# Proteome of the neurointermediate lobe of the pituitary in adult male Sprague Dawley rats given a saline injection (rows 1–232 of 6968)

The neurointermediate lobe combines the posterior pituitary, where hypothalamic magnocellular neurons store and release vasopressin and oxytocin from their axon terminals among glial pituicytes, with the intermediate lobe, whose melanotroph cells process pro-opiomelanocortin. These male rats were vehicle controls in a study of the GLP-1 receptor agonist liraglutide, a diabetes and obesity drug. They received one intraperitoneal saline injection just before lights-off and were killed 4 to 5 hours later.

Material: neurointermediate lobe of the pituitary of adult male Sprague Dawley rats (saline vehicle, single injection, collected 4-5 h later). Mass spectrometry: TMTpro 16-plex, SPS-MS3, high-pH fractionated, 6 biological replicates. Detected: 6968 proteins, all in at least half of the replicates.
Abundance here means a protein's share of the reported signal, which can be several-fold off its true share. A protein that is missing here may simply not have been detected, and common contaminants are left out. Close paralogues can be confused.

1. Pomc  1.1%
2. Tuba1b  0.61%
3. Avp  0.5%
4. Oxt  0.5%
5. Ahnak  0.44%
6. Dync1h1  0.42%
7. Tubb5  0.37%
8. Sptan1  0.36%
9. Hspa8  0.36%
10. Eno1-ps1  0.31%
11. Sptbn1  0.27%
12. Gapdh  0.27%
13. Myh9  0.27%
14. Cpe  0.25%
15. Cltc  0.24%
16. Map1b  0.24%
17. Hspa5  0.23%
18. Plec  0.23%
19. Scg2  0.22%
20. Dpysl2  0.22%
21. Hsp90ab1  0.21%
22. Vat1  0.21%
23. A1i3  0.21%
24. Pkm  0.2%
25. Ank2  0.2%
26. Chgb  0.19%
27. Ywhae  0.19%
28. Tln1  0.18%
29. Atp5f1a  0.18%
30. Eef1a1  0.18%
31. Pgk1  0.17%
32. Flna  0.17%
33. Ckb  0.17%
34. Map1a  0.16%
35. Rrbp1  0.16%
36. Flnb  0.16%
37. Atp5f1b  0.16%
38. Map2  0.15%
39. C3  0.15%
40. Macf1  0.15%
41. Pdia3  0.15%
42. Syne1  0.15%
43. Hspa4  0.14%
44. Tubb4b  0.14%
45. Gsta3  0.14%
46. Akap12  0.14%
47. Fasn  0.14%
48. Calr  0.14%
49. Myh10  0.13%
50. Vat1l  0.13%
51. Hadha  0.13%
52. Gdi1  0.13%
53. Atp1a2  0.13%
54. Gpi  0.13%
55. Iqgap1  0.13%
56. Stxbp1  0.13%
57. Map4  0.12%
58. Clu  0.12%
59. Rps27a  0.12%
60. Actn4  0.12%
61. Hspd1  0.12%
62. P4hb  0.12%
63. Stip1  0.12%
64. Ap2b1  0.12%
65. A1m  0.12%
66. Myh11  0.12%
67. Pgam1  0.12%
68. Hist1h2bc  0.12%
69. Eef2  0.11%
70. Cand1  0.11%
71. Tpi1  0.11%
72. Ckap5  0.11%
73. Map6  0.11%
74. Ldha  0.11%
75. H4c2  0.11%
76. Aco2  0.11%
77. Ncam1  0.11%
78. Cfl1  0.11%
79. Psap  0.11%
80. Pygb  0.11%
81. Canx  0.11%
82. Hspa9  0.11%
83. Golgb1  0.11%
84. Syn2  0.11%
85. Dst  0.11%
86. Anxa6  0.1%
87. Gcn1  0.1%
88. Sod1  0.1%
89. Kif5b  0.1%
90. Serpina1  0.1%
91. Vcl  0.1%
92. Hsp90b1  0.1%
93. Copa  0.1%
94. Hk1  0.099%
95. Hsp90aa1  0.099%
96. Vcp  0.098%
97. Vim  0.098%
98. Atp1a3  0.097%
99. Myo5a  0.096%
100. Mdh2  0.095%
101. Msn  0.095%
102. Lmna  0.094%
103. Numa1  0.093%
104. Ptprn2  0.093%
105. Cadps  0.092%
106. Aldoa  0.092%
107. Col6a3  0.092%
108. Ogdh  0.09%
109. Hyou1  0.089%
110. Pcsk1n  0.089%
111. Ywhaz  0.089%
112. Ranbp2  0.088%
113. Atp6v1a  0.088%
114. H1-4  0.088%
115. Snrnp200  0.088%
116. Eprs  0.087%
117. Tkt  0.087%
118. Ncl  0.087%
119. Ppia  0.087%
120. Ubr4  0.087%
121. Uba1  0.086%
122. Scg3  0.086%
123. Immt  0.086%
124. Calm1  0.086%
125. Tpr  0.086%
126. Mdh1  0.086%
127. Dmxl2  0.085%
128. Uchl1  0.084%
129. Acly  0.084%
130. Hnrnpu  0.083%
131. Anxa5  0.082%
132. Dctn1  0.082%
133. Kif5c  0.082%
134. Pam  0.081%
135. Lrpprc  0.08%
136. Atp2a2  0.08%
137. Eno2  0.08%
138. Ap2a2  0.08%
139. Uggt1  0.08%
140. Atp1a1  0.079%
141. Dnm1l  0.079%
142. Syn1  0.079%
143. Tln2  0.078%
144. Mapt  0.078%
145. Prpf8  0.077%
146. Nnt  0.077%
147. Tubb2a  0.077%
148. Hsph1  0.077%
149. Lrp1  0.076%
150. Sptb  0.076%
151. Pdia4  0.075%
152. Cct3  0.075%
153. Ktn1  0.075%
154. Sphkap  0.075%
155. Got2  0.075%
156. Usp9x  0.075%
157. Opa1  0.075%
158. Dnm1  0.075%
159. Nsf  0.074%
160. Pfkm  0.074%
161. Epb41l3  0.074%
162. Wdr1  0.074%
163. Hdlbp  0.073%
164. Huwe1  0.073%
165. Copb1  0.072%
166. Psmd2  0.072%
167. Crmp1  0.072%
168. Npepps  0.072%
169. Slc25a4  0.071%
170. Mia3  0.071%
171. Prdx1l1  0.071%
172. Ldhb  0.07%
173. Sept7  0.07%
174. Arfgef3  0.069%
175. Myh14  0.069%
176. Abca8a  0.069%
177. Vps13c  0.069%
178. Scp2  0.068%
179. Eif3a  0.068%
180. Chga  0.068%
181. Synj1  0.068%
182. Idh2  0.068%
183. Atp6v0a1  0.068%
184. Akr1a1  0.067%
185. Nucb1  0.067%
186. Glg1  0.067%
187. Gstp1  0.066%
188. Atp1b1  0.066%
189. Scg5  0.066%
190. Nos1  0.065%
191. Tomm70  0.065%
192. Rpl4  0.065%
193. Fbn1  0.065%
194. Ctnna1  0.065%
195. Cct4  0.065%
196. Hnrnpk  0.064%
197. Tmpo  0.064%
198. Psmc3  0.064%
199. Afm  0.064%
200. Ecpas  0.064%
201. Aars1  0.064%
202. Psmc2  0.064%
203. Cap1  0.064%
204. Golga4  0.064%
205. Sec31a  0.063%
206. Eea1  0.063%
207. Mthfd1  0.063%
208. Rab3a  0.063%
209. Utrn  0.063%
210. Hpx  0.063%
211. Vdac1  0.063%
212. Hbb-b1  0.063%
213. Hspg2  0.063%
214. Acad10  0.062%
215. Scn7a  0.062%
216. Krt18  0.062%
217. Actn1  0.062%
218. Pebp1  0.062%
219. Syt1  0.062%
220. Glud1  0.062%
221. Tp53bp1  0.061%
222. Pfn1  0.061%
223. Cct5  0.061%
224. Kpnb1  0.061%
225. Ppp2r1a  0.061%
226. Ndufs1  0.061%
227. Park7  0.061%
228. Psmd1  0.061%
229. Gdi2  0.061%
230. Xpo1  0.061%
231. Vars1  0.061%
232. Eef1g  0.061%

The top of the list reflects both lobes: pro-opiomelanocortin from melanotrophs, vasopressin and oxytocin precursors from neurosecretory terminals, and secretory-granule proteins such as carboxypeptidase E, secretogranin 1 and secretogranin 2. Albumin, haemoglobin chains, alpha-1-inhibitor 3 and complement C3 rank near the top because the gland is highly vascular and holds blood. Cytoskeletal proteins such as tubulins, spectrins, dynein and MAP1B fit the dense axonal content of the posterior lobe.